Arabidopsis thaliana Non-specific lipid-transfer protein 6 (LTP6)

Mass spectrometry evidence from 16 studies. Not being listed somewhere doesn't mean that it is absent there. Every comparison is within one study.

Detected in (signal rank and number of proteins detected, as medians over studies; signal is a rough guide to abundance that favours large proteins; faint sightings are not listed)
* leaf trichomes	no. 66 of 940 (1 study)
* embryo	no. 990 of 1900 (1 study)
* seedling	no. 1900 of 4700 (5 studies, 760 to 4100)
* dry seed	no. 1700 of 2800 (1 study)
* seed	no. 3300 of 7800 (1 study)
* whole plant	no. 4300 of 7500 (2 studies, 2600 to 6100)

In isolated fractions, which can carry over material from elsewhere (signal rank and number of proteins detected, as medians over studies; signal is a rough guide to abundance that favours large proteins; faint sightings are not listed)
* rosette, apoplast	no. 21 of 820 (1 study)
* seedling, culture medium	no. 47 of 950 (2 studies, 5 to 89)
* seedling-fungus co-culture, culture medium (Arabidopsis thaliana with Trichoderma harzianum)	no. 88 of 560 (1 study)
* leaf, apoplastic fluid	no. 360 of 1300 (1 study)
* seed, polysomes	no. 1200 of 6400 (1 study)
* seed, monosomes	no. 1800 of 5900 (1 study)

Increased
* imbibed (48 h) vs freshly harvested seeds, polysomal fraction — seeds of Arabidopsis thaliana accession Col-0 — 7.9-fold (n=3)
* gun1-101 clpc1 double mutant (20 days) vs wild type (11 days) — seedlings of Arabidopsis thaliana Col-0 — 2.7-fold (n=3)

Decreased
* imbibed (48 h) vs after-ripened seeds, monosomal fraction — seeds of Arabidopsis thaliana accession Cvi-0 — 4-fold (n=3)
* lon1-1 mutant vs wild type Col-0 — 8-day-old dark-grown seedlings of Arabidopsis thaliana — 1.6-fold (n=3)